TEF – Thyrotroph embryonic factor, Homo sapiens

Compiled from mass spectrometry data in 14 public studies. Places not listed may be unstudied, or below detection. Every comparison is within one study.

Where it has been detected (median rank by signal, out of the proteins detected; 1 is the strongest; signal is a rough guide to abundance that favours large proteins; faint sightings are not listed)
  colon organoids  rank 4000 of 6800 (1 study)

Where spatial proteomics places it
  nucleus  NCI-H1568 cells

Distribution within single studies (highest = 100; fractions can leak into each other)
  esophagus cancer cell lines 100, haematopoietic and lymphoid cancer cell lines 61, soft tissue cancer cell lines 57, endometrium cancer cell lines 53, down to thyroid cancer cells 17
  HCC1937 cells 100, MDA-MB-468 cells 48, MDA-MB-453 cells 44, HCC1599 cells 43, down to HCC2157 cells 24
  DND-41 cells 100, KARPAS-45 cells 89, ALL-PO cells 84, COG-LL-355h cells 84, down to SEM cells 22

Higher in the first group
  human A431 epidermoid carcinoma cells; gefitinib (48 h) vs untreated, both with BCL6 siRNA: 1.4x (n=3)
  human ASC/TERT1 adipose-derived mesenchymal stem cells carrying an empty vector; osteogenic induction for 14 days vs growth medium (day 0), mock control cells: 1.6x (n=3)
  human ASC/TERT1 adipose-derived mesenchymal stem cells carrying a control shRNA vector; osteogenic induction for 14 days vs growth medium (day 0), control shRNA cells: 1.6x (n=3)
  human MCF7 breast cancer cells; tamoxifen-resistant (TAMR) vs parental, both serum-starved and unstimulated: 2.5x (n=3)
  human PaTu-8902 pancreatic cancer cells; 500 nM brequinar (7 days) vs DMSO: 1.5x (n=3)
  human PaTu-8902 pancreatic cancer cells; 5 uM brequinar (7 days) vs DMSO: 1.5x (n=3)
  chromatin fraction of human U2OS cells; H2O2 (60 min) vs untreated: 1.5x (n=4)

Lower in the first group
  proliferative early-passage human IMR90 lung fibroblasts; Inflachromene (5 days) vs untreated: quantified only in untreated (n=3)
  proliferative early-passage human IMR90 lung fibroblasts; DMAG-17 (3 days) vs untreated: quantified only in untreated (n=3)
  human MCF7 breast cancer cells; long-term estrogen-deprived (LTED) vs parental, both serum-starved and unstimulated: quantified only in parental 0 min (n=3)

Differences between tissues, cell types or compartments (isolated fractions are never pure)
  Homo sapiens CD4+ T cells; nucleus vs cytosol, resting cells: 14x higher (n=3)

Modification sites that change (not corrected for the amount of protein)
  S32 phosphorylation (Q10587): human BL-2 Burkitt lymphoma cells; 30 min anti-IgM stimulation vs unstimulated, both with DMSO solvent: 2.1x lower (n=2)
  S32 phosphorylation (Q10587): human pancreatic ductal adenocarcinoma cells; copanlisib (24 h) vs vehicle control (24 h): 2.3x lower (n=3)
  S32 phosphorylation (Q10587): human pancreatic ductal adenocarcinoma cells; copanlisib plus subasumstat (24 h) vs vehicle control (24 h): 2.2x lower (n=3)